# Pseudomonas putida glgA – Glycogen synthase

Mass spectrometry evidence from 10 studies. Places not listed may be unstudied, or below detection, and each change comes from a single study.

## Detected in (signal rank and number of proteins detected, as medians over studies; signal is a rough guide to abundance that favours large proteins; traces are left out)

- cultured cells	#1200 of 2100 (8 studies, middle half 820 to 1400)

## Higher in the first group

- 2-aminoethylphosphonate as sole phosphorus source vs low phosphate [membrane-enriched fraction of cultured Pseudomonas putida BIRD-1 ΔaepXVW mutant cells]: 9.2x (n=3)
- acetate vs glucose as carbon source [Pseudomonas putida KT2440 wild-type strain cultures]: 12x (n=3)
- 0.5 uM PQQ vs DMSO, start-phase culture [Pseudomonas putida KT2440 cells]: 2.2x (n=4)
- 50 uM PQQ vs DMSO, start-phase culture [Pseudomonas putida KT2440 cells]: 2.1x (n=4)

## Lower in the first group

- L-malate added to D-alanine vs D-alanine alone [engineered Pseudomonas putida KT2440 strain grown in M9 minimal medium]: quantified only in alanine (n=3)
- 48 h vs 8 h in deepwell plates [Pseudomonas putida KT2440 engineered strain 2595]: quantified only in deepwell 8 h (n=3)
- 48 h vs 8 h in tubes [Pseudomonas putida KT2440 engineered strain 2595]: quantified only in tube 8 h (n=3)
- acetate-evolved clone vs parental strain, both grown in 100 mM acetate [genome-reduced Pseudomonas putida KT2440 SEM1.4 cells grown on acetate minimal medium]: quantified only in Parental (n=4)
- gacA E197K and fabB L77P double mutant vs parental strain, both grown in 100 mM acetate [genome-reduced Pseudomonas putida KT2440 SEM1.4 cells grown on acetate minimal medium]: quantified only in Parental (n=4)